# SCO1637 (WYL domain-containing protein) in Streptomyces coelicolor

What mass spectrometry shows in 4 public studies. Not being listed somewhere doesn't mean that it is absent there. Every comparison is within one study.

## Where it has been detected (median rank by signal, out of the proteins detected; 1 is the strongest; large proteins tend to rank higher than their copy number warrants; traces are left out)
cultured cells; no. 1200 of 1900 (4 studies, 1000 to 1300)

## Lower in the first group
Streptomyces coelicolor colonies grown on SFM agar; strain 2H1I vs wild type: 3.7× (n=3)
Streptomyces coelicolor colonies grown on SFM agar; strain 8H1B vs wild type: 3.8× (n=3)
Streptomyces coelicolor colonies grown on SFM agar; strain 9H1A vs wild type: 2.4× (n=3)
Streptomyces coelicolor colonies grown on SFM agar; strain 9H1B vs wild type: 2.2× (n=3)